# NR2F2 COUP transcription factor 2, Homo sapiens

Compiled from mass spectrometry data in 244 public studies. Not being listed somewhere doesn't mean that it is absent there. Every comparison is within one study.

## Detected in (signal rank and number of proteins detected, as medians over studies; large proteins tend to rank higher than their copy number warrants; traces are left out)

- IMR-90 cells: rank 650 of 7500 (1 study)
- AC16 cells: rank 1500 of 6500 (2 studies, 1400 to 1600)
- LX-2 cells: rank 1600 of 7300 (2 studies, 1300 to 1800)
- ovary: rank 1100 of 3600 (2 studies, 950 to 1300)
- iPSC-derived neural stem cells (Homo sapiens with Dengue virus): rank 790 of 1500 (1 study)
- iPSC-derived neural stem cells (Homo sapiens with Zika virus): rank 810 of 1500 (1 study)
- iPSC-derived neural stem cells: rank 840 of 1500 (1 study)
- MEG-01 cells: rank 1900 of 7300 (2 studies, 1700 to 2000)
- liver sinusoidal endothelial cells: rank 1800 of 6800 (1 study)
- brain organoids (Homo sapiens with Oropouche virus): rank 1600 of 5200 (1 study)
- EA.hy926 cells: rank 2100 of 7900 (2 studies, 1700 to 2400)
- Mast97 cells: rank 2300 of 8700 (1 study)
- kidney: rank 2000 of 6400 (1 study)
- midbrain organoids: rank 2000 of 6300 (1 study)
- brain microvascular endothelial cells: rank 1800 of 4900 (5 studies, 1400 to 2600)
- OVCAR-8 cells: rank 2000 of 6000 (1 study)
- HT-1080 cells: rank 2500 of 8900 (1 study)
- A673 cells: rank 2100 of 6300 (1 study)
- MCF7 and T47D cells: rank 2400 of 7400 (1 study)
- 1BR3-hTERT cells: rank 2400 of 7400 (1 study)
- kidney organoids: rank 1700 of 3800 (2 studies, 1600 to 1900)
- OECM-1 cells: rank 2300 of 6700 (1 study)
- neural progenitor cells: rank 2500 of 7500 (2 studies, 1500 to 3400)
- HSMM-C3 cells: rank 1800 of 4100 (1 study)
- proximal tubular epithelial cells: rank 2400 of 6400 (1 study)
- HEK293T cells (Homo sapiens with Severe acute respiratory syndrome coronavirus 2): rank 2200 of 5200 (1 study)
- MCF7 cells: rank 2700 of 7300 (6 studies, 1800 to 5100)
- DLD-1 cells: rank 2300 of 5200 (6 studies, 1200 to 2800)
- MAST109 cells: rank 3000 of 8700 (1 study)
- pancreas: rank 2600 of 6200 (1 study)
- cerebral organoids: rank 2900 of 7500 (3 studies, 2300 to 3900)
- T-REx-293 cells: rank 3100 of 8900 (1 study)
- HT-29 cells: rank 3400 of 9400 (2 studies, 3100 to 3600)
- umbilical vein endothelial cells: rank 2700 of 5900 (3 studies, 2300 to 3700)
- dermal microvascular endothelial cells: rank 2800 of 6500 (1 study)
- Ewing sarcoma xenograft tumors (Homo sapiens with Mus musculus): rank 2700 of 5600 (1 study)
- MFM223 and MDA-MB-231 cells: rank 3000 of 6900 (1 study)
- neural stem cells: rank 3300 of 8400 (2 studies, 2100 to 4600)
- Calu-3 cells: rank 3200 of 7400 (2 studies, 3000 to 3300)
- Hs 578T cells: rank 2800 of 5800 (1 study)
- ARPE-19 cells: rank 3400 of 8300 (1 study)
- aortic endothelial cells: rank 3500 of 8600 (1 study)
- brain endothelial cells: rank 3500 of 8500 (1 study)
- HUVEC: rank 3200 of 7500 (4 studies, 1900 to 3900)
- HMC3 cells: rank 3400 of 8100 (2 studies, 2300 to 4400)
- LM2 cells: rank 3300 of 7400 (1 study)
- A-498 cells: rank 3300 of 7400 (1 study)
- hepatic stellate cells: rank 3100 of 6400 (1 study)
- A549 cells (Homo sapiens with Simian adenovirus Y25 with Severe acute respiratory syndrome coronavirus 2): rank 3100 of 6400 (1 study)
- cortical organoids: rank 2700 of 4800 (1 study)
- HD-MB03 cells: rank 2600 of 4300 (2 studies, 2300 to 2900)
- HEK293 cells: rank 3300 of 7100 (20 studies, middle half 2400 to 4000)
- cholangiocytes: rank 3500 of 7500 (1 study)
- liver endothelial cells: rank 3700 of 8400 (1 study)
- cancer cell lines: rank 3300 of 6600 (1 study)
- Calu-3 cells (Homo sapiens with Severe acute respiratory syndrome coronavirus 2): rank 3500 of 7400 (3 studies, 3500 to 4600)
- Caco-2 cells (Homo sapiens with Severe acute respiratory syndrome coronavirus 2): rank 3100 of 5900 (2 studies, 3000 to 3300)
- cultured cancer cells: rank 3700 of 8300 (1 study)
- HEL cells: rank 3100 of 5500 (1 study)
- BJ-5ta cells: rank 3300 of 6400 (1 study)
- K562 cells: rank 3500 of 7100 (11 studies, middle half 2900 to 4300)
- QBI-293 cells: rank 3500 of 7000 (1 study)
- RD cells: rank 3700 of 7700 (2 studies, 2900 to 4500)
- T24 cells: rank 3700 of 7700 (2 studies, 3600 to 3800)
- kidney endothelial cells: rank 3900 of 8500 (1 study)
- HCT116 cells: rank 3700 of 7300 (8 studies, middle half 3200 to 4200)
- iPSC-derived astrocytes (Homo sapiens with JC polyomavirus): rank 3800 of 7600 (1 study)
- iPSC-derived endothelial cells: rank 3600 of 6700 (1 study)
- HEK293T cells: rank 3800 of 7300 (14 studies, middle half 2800 to 4200)
- lung microvascular endothelial cells: rank 3000 of 4600 (1 study)
- cancer-associated fibroblasts: rank 3600 of 6700 (2 studies, 2800 to 4500)
- pancreatic tumor: rank 3900 of 7600 (1 study)
- BT-549 cells: rank 3800 of 7200 (2 studies, 2700 to 4900)
- ES-2 cells: rank 3100 of 4800 (1 study)
- kidney tubulointerstitium: rank 3700 of 6800 (1 study)
- HCT-15 cells: rank 3300 of 5400 (1 study)
- Caco-2 cells: rank 3300 of 5200 (3 studies, 2800 to 3300)
- KM12SM cells: rank 3700 of 6700 (1 study)
- T47D cells: rank 3800 of 6900 (1 study)
- A375 cells: rank 3600 of 6100 (3 studies, 750 to 4000)
- gastric cancer cell lines: rank 4000 of 7500 (1 study)
- MDA-MB-231 cells: rank 3500 of 5900 (13 studies, middle half 3100 to 3700)
- coronary artery endothelial cells: rank 3200 of 4800 (1 study)
- foreskin fibroblasts: rank 4400 of 9000 (1 study)
- medulloblastoma: rank 4200 of 8200 (1 study)
- KM12C cells: rank 3900 of 6800 (1 study)
- D283 Med cells: rank 4600 of 9600 (1 study)
- luminal progenitor cells: rank 3600 of 5800 (1 study)
- medulloblastoma tumor: rank 4300 of 8300 (1 study)
- BT-20 cells: rank 4300 of 8100 (1 study)
- ovarian tumor: rank 4500 of 8900 (1 study)
- IGROV1 cells: rank 3400 of 5200 (1 study)
- endothelial colony forming cells: rank 4400 of 8300 (1 study)
- HAP1 cells: rank 4000 of 7100 (2 studies, 3700 to 4300)
- N/TERT-1 keratinocytes: rank 4000 of 6900 (1 study)
- kidney cortex: rank 3800 of 6200 (1 study)
- HPNE cells: rank 3400 of 4900 (1 study)
- SH-SY5Y cells: rank 4700 of 9200 (2 studies, 4500 to 4800)
- HaCaT cells: rank 4500 of 8400 (3 studies, 3800 to 5200)
- cardiac endothelial cells: rank 4500 of 8400 (1 study)
- kidney tubular epithelial cells: rank 4700 of 9200 (1 study)
- H460 cells: rank 4000 of 6500 (1 study)
- ovarian clear cell carcinoma cells: rank 3900 of 6100 (1 study)
- SW480 cells: rank 4400 of 7900 (5 studies, 3800 to 4600)
- skin tumor: rank 4000 of 6500 (1 study)
- HepG2 cells: rank 4400 of 7800 (3 studies, 4400 to 5000)
- osteoblasts: rank 4200 of 7100 (1 study)
- lung endothelial cells: rank 4700 of 8500 (1 study)
- BE(2)-C cells: rank 4400 of 7400 (1 study)
- colorectal cancer organoids: rank 4000 of 6200 (1 study)
- placenta barrier model: rank 4300 of 7000 (1 study)
- HEK293 Flp-In cells: rank 4700 of 8400 (1 study)
- embryoid bodies: rank 4900 of 9000 (1 study)
- KM12 cells: rank 4200 of 6700 (1 study)
- MDA-MB-231-LM2 cells: rank 3900 of 5600 (1 study)
- iPSC-derived midbrain progenitor cells: rank 4200 of 6700 (1 study)
- melanoma cells: rank 4500 of 7400 (1 study)
- prostate cancer cells: rank 5100 of 9600 (1 study)
- U2OS cells: rank 4400 of 7100 (4 studies, 1500 to 5100)
- PC-3 cells: rank 4700 of 7900 (2 studies, 4300 to 5100)
- A549 cells: rank 4700 of 8000 (7 studies, 3100 to 5500)
- Merkel cell carcinoma xenograft tumor (Homo sapiens with Mus musculus): rank 5500 of 11000 (1 study)
- breast tumor: rank 4400 of 6700 (1 study)
- MEL202 R625G-DEG cells: rank 4700 of 7900 (1 study)
- bone marrow mesenchymal stem cells: rank 4500 of 7100 (1 study)
- SW620 cells: rank 4600 of 7300 (2 studies, 4200 to 5000)
- SUM159PT cells: rank 4300 of 6400 (1 study)
- TIG-3 cells: rank 4400 of 6700 (1 study)
- blood outgrowth endothelial cells: rank 5000 of 8300 (1 study)
- KCNR cells: rank 5100 of 8700 (1 study)
- MCF10A cells: rank 4900 of 7800 (2 studies, 4400 to 5400)
- PSN1 cells: rank 5300 of 8900 (1 study)
- osteosarcoma cells: rank 4900 of 7100 (1 study)
- Flp-In 293 cells: rank 5100 of 7700 (1 study)
- PANC-1 cells: rank 5600 of 8500 (2 studies, 5400 to 5700)
- Huh7 cells: rank 6000 of 9800 (3 studies, 4600 to 7400)
- A549 cells (Homo sapiens with Influenza A virus): rank 5700 of 8600 (1 study)
- iPSC-derived neural cells: rank 5800 of 8300 (1 study)
- LNCaP cells: rank 6100 of 8800 (1 study)
- colorectal tumor: rank 6600 of 10000 (1 study)
- 1321N1 cells: rank 7200 of 11000 (1 study)
- LS180 cells: rank 7300 of 11000 (1 study)
- iPSC-derived cardiomyocytes: rank 7500 of 11000 (1 study)

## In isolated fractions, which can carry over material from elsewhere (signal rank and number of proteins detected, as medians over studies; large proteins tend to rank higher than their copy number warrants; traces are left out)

- IMR-90 cells, insoluble fraction: rank 220 of 7300 (1 study)
- kidney organoids, cellular fraction: rank 820 of 4100 (1 study)

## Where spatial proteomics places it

- nucleus: NCI-H2009 cells, HEK293 cells

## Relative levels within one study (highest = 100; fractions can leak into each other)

- urinary tract cancer cells 100, pleura cancer cell lines 97, thyroid cancer cells 90, pancreas cancer cell lines 82, down to haematopoietic and lymphoid cancer cell lines 15
- MCF7 cells 100, HCC1569 cells 37, BT-549 cells 25, HCC70 cells 24, down to LCC2 cells 8
- MCF7 cells 100, CAL-51 cells 87, HCC1419 cells 61, T47D cells 56, down to HCC38 cells 22
- liver sinusoidal endothelial cells 100, hepatic stellate cells 39, hepatocytes 10, Kupffer cells 5
- foreskin fibroblasts 100, embryoid bodies 78, embryonic stem cells 34
- foreskin fibroblasts 100, embryoid bodies 81, embryonic stem cells 33
- HUVEC 100, iPSC-derived endothelial cells 39
- fractions of neural stem cells: nucleus 100, whole 33, cytosol 18

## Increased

- human ASC/TERT1 adipose-derived mesenchymal stem cells carrying an empty vector; osteogenic induction for 14 days vs growth medium (day 0), mock control cells: 1.7× (n=3)
- human DU145 prostate cancer cells; menadione vs untreated: 1.6× (n=4)
- embryoid bodies differentiated from human H9 embryonic stem cells vs human H9 embryonic stem cells; embryoid body differentiation vs undifferentiated stem cells: 2.3× (n=3)
- embryoid bodies differentiated from human HS980 embryonic stem cells vs human HS980 embryonic stem cells; embryoid body differentiation vs undifferentiated stem cells: 2.4× (n=3)
- human HCC827 lung adenocarcinoma cells; gefitinib-resistant HCC827/GR vs parental HCC827: 3× (n=3)
- human HEK293T cells; chronic heat stress 39 °C for 1 day vs 37 °C, wild type: 2.7× (n=3)
- human HEK293T cells; chronic heat stress 39 °C for 4 days vs 37 °C, wild type: 1.9× (n=3)
- human HFFF-TERT fibroblasts; MG132 (from 2 h after infection) vs no MG132, in vaccinia virus infection at 12 h: 1.8× (n=3)
- human HT-1080 cells; NCGC-6782 (1 µM, 24 h) vs DMSO: 3.2× (n=4)
- human hiPSC-derived Ngn2-induced neurons vs human hiPSCs; Ngn2-induced neurons (18 days) vs hiPSCs: 27× (n=2)
- H9 human embryonic stem cells differentiating into induced neurons by NGN2 induction; day 1 vs day 0 of neuronal differentiation: 4.4× (n=2)
- H9 human embryonic stem cells differentiating into induced neurons by NGN2 induction; day 2 vs day 0 of neuronal differentiation: 1.7× (n=2)
- H9 human embryonic stem cells differentiating into induced neurons by NGN2 induction; day 4 vs day 0 of neuronal differentiation: 6.7× (n=2)
- H9 human embryonic stem cells differentiating into induced neurons by NGN2 induction; day 6 vs day 0 of neuronal differentiation: 13× (n=2); this study has 3 more such comparisons
- human iPSC-derived cardiomyocytes; day 60 vs day 5 of maturation, cTnC D65A mutant: 7.8× (n=3)
- human induced pluripotent stem cells differentiated into keratinocytes in culture; day 17 of differentiation vs day 0: quantified only in Day 17 (n=5)
- human JMSU1 bladder cancer cells; erdafitinib-resistant vs parental: 1.8× (n=3)
- human MCF7 breast cancer cells; long-term estrogen-deprived (LTED) vs parental, both serum-starved and unstimulated: 2.7× (n=3)
- human MCF7 breast cancer cells; long-term estrogen-deprived (LTED) cells in their own estrogen-free medium vs parental cells in normal medium: 1.7× (n=3)
- human MCF7 breast cancer cells; tamoxifen-resistant (TAMR) cells with 4-hydroxytamoxifen vs parental cells in normal medium: 1.7× (n=3)
- human MCF7 breast cancer cells; long-term estrogen deprivation vs parental regular medium: 2.3× (n=3)
- human MDA-MB-231 breast cancer cells; NEDD4 siRNA knockdown vs control siRNA: 1.3× (n=3)
- human PC3 prostate cancer cells vs human RWPE-1 benign prostate epithelial cells; PC3 prostate cancer cells vs benign RWPE-1 cells, both in MEM: 1.8× (n=3)

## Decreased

- human 1BR3-hTERT immortalized fibroblasts; 6 Gy irradiation (48 h) vs untreated, in PBRM1 knockout cells: 1.7× (n=2)
- human A549 lung adenocarcinoma cells; bleomycin (60 ug/mL, 72 h) vs DMSO control: 1.9× (n=5)
- adrenal gland tissue from children; adrenocortical tumour vs normal adrenal tissue: 1.8× (n=32)
- surgically resected breast tissue from patients with triple-negative breast cancer; triple-negative breast tumor vs matched adjacent non-tumor tissue: 1.6× (n=9)
- human Calu-3 cells; SARS-CoV-2 infection (24 h) vs mock: 1.3× (n=3)
- human Calu-3 lung adenocarcinoma cells; ancestral SARS-CoV-2 (7 days) vs UV-inactivated ancestral virus: 1.3× (n=3)
- cultured human cells; FBL knockdown vs scrambled control, 48 h: 1.5× (n=3)
- cultured human cells; FBL knockdown vs scrambled control, 96 h: 1.7× (n=3)
- cultured human cells; STM METTL3 inhibitor vs DMSO: 1.5× (n=4)
- human HCT116 colon cancer cells; 20 µM berberine vs DMSO control: 2.4× (n=3, technical repeats)
- human HCT116 cells with auxin-inducible degron-tagged UPF1; auxin-induced UPF1 depletion (18 h) vs DMSO: 1.5× (n=5)
- human HCT116 cells with auxin-inducible degron-tagged UPF1; auxin-induced UPF1 depletion (24 h) vs DMSO: 1.6× (n=4)
- human HL-60 acute myeloid leukemia cells; venetoclax-azacitidine resistant subline vs parental: 2.2× (n=4)
- human Huh7.5 hepatoma cells transduced with lentivirus; dengue virus 2 infection vs mock, in empty-vector control cells: 3× (n=5)
- NP-40-insoluble fraction of human IMR90 lung fibroblasts; replicative senescent vs proliferative: 1.6× (n=4)
- NP-40-insoluble fraction of human IMR90 lung fibroblasts; replicative senescent vs proliferative, both ATP-supplemented: 1.9× (n=4)
- total lysate of human IMR90 lung fibroblasts; replicative senescent vs proliferative: 1.9× (n=4)
- proliferative early-passage human IMR90 lung fibroblasts; Inflachromene (5 days) vs untreated: 1.8× (n=3)
- proliferative early-passage human IMR90 lung fibroblasts; serum starvation (0.01% FBS, 1 day) vs complete medium: 1.8× (n=3)
- human IMR90 lung fibroblasts; replicative senescence vs proliferative: 1.5× (n=4)
- decellularized extracellular matrix deposited by iPSC-derived cardiac fibroblasts; pro-fibrotic conditions (no bFGF, higher seeding density) vs control (bFGF): 4.4× (n=3)
- human induced pluripotent stem cells differentiated into keratinocytes in culture; passage 0 vs day 17 of differentiation: 3.1× (n=5)
- chronically BRAF-inhibitor adapted human K029A melanoma cells; pitavastatin (24 h) vs DMSO, in LacZ-expressing cells: 1.4× (n=3)
- immortalized human KM155C25 skeletal muscle satellite cells; differentiation day 2 (48 h) vs proliferating myoblasts (day -1): 1.6× (n=3)
- immortalized human KM155C25 skeletal muscle satellite cells; differentiation day 3 (72 h) vs proliferating myoblasts (day -1): 1.8× (n=3)
- immortalized human KM155C25 skeletal muscle satellite cells; differentiation day 4 (96 h) vs proliferating myoblasts (day -1): 1.7× (n=3)
- fresh-frozen tumour tissue from patients with liver or bile duct cancers; hepatocellular carcinoma vs intrahepatic cholangiocarcinoma on normal liver: 35× (n=6)
- human LNCaP cells grown in charcoal-stripped serum medium; 10 nM R1881 vs ethanol vehicle: 2× (n=3)
- human LNCaP cells; compound T (48 h) vs DMSO: 1.5× (n=3)
- human LX2 hepatic stellate cells; TGFb vs serum-free medium alone: 1.5× (n=3)
- human MDA-MB-231 breast cancer cells; CD44 siRNA knockdown vs control: 1.4× (n=3)
- human MDA-MB-231 breast cancer cells; palbociclib (7 days) vs DMSO, in serum-containing medium: 2.2× (n=2)
- human MDA-MB-231 breast cancer cells; palbociclib (7 days) vs DMSO, serum-free medium for the last 24 h: 1.6× (n=3)
- human MDA-MB-231 triple-negative breast cancer cells; radioresistant vs parental (radiosensitive): 3.1× (n=3)
- human MEG-01 megakaryoblastic cells; wild-type FLI1 overexpression vs empty vector: 2.1× (n=4)
- pancreatic cells differentiated in vitro from human embryonic stem cell line HUES8; day 59 duct-like organoids vs day 13 pancreatic progenitors: 1.4× (n=3)
- human PaTu-8902 pancreatic cancer cells; 5 uM brequinar (7 days) vs DMSO: 1.5× (n=3)
- human PaTu-8988T pancreatic cancer cells; 5 uM brequinar (24 h) vs DMSO: 1.5× (n=3)
- human PC3 cells; compound T (48 h) vs DMSO: 2.6× (n=3)
- human SW620 colorectal adenocarcinoma cells vs human SW480 colorectal adenocarcinoma cells; SW620 vs SW480 cells: 1.4× (n=3)
- human WI-38 fibroblast cells; aging vs control: 3×

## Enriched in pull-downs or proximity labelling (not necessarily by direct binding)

- anti-p62 immunoprecipitates from human A549 cells vs IgG control immunoprecipitates from human A549 cells; p62 pull-down vs IgG control, untreated cells: 3.8× (n=4)
- anti-Strep pull-downs from human HEK293 Flp-In T-REx cells inducibly expressing SH-tagged bait; SH-SZT2 pull-down (starved) vs SH-GFP pull-down: quantified only in SZT2 starved (n=6)
- streptavidin pull-downs from human HEK293 cells; BirA*Flag-tLT330 pull-down vs BirA*Flag alone: 6× (n=3)
- anti-GFP chromatin pull-downs from human HEK293T cells with doxycycline-induced GFP-tagged protein; ZBTB11-GFP pull-down vs GFP alone: quantified only in ZBTB11-GFP (n=2)
- anti-GFP chromatin pull-downs from human HEK293T cells with doxycycline-induced GFP-tagged protein; ZBTB7A-GFP pull-down vs GFP alone: quantified only in ZBTB7A-GFP (n=2)
- RIME pull-downs from human MCF-7 cells; TRIM24 pull-down vs IgG: quantified only in MCF-7 TRIM24 (n=4)
- RIME chromatin pull-downs from human VCaP cells; SUMO2/3 pull-down vs IgG control pull-down, vehicle-treated: 15× (n=3)
- RIME chromatin pull-downs from human VCaP cells; AR pull-down vs normal rabbit serum control pull-down, both with DHT for 2 h: quantified only in AR DMSO DHT (n=3)

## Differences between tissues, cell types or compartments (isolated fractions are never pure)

- Homo sapiens; blood outgrowth endothelial cells vs umbilical vein endothelial cells, both untreated: 2.7× lower (n=3)
- Homo sapiens; foreskin fibroblasts vs H9 embryonic stem cells: 2.9× higher (n=3)
- Homo sapiens; foreskin fibroblasts vs HS980 embryonic stem cells: 3× higher (n=3)
- Homo sapiens HEK293F cells; nuclear fraction vs cytoplasmic fraction: quantified only in nucleus input (n=4)
- Homo sapiens; hiPS cells vs HEK293 cells, both carrying inducible KRAB-dCas9: 11× lower (n=3)
- Homo sapiens; liver sinusoidal endothelial cells vs hepatocytes: 9.5× higher (n=3)
- human neural stem cells; nucleus vs whole cell input: 2.8× higher (n=4)
- human neural stem cells; nucleus vs cytosol: 5.6× higher (n=4)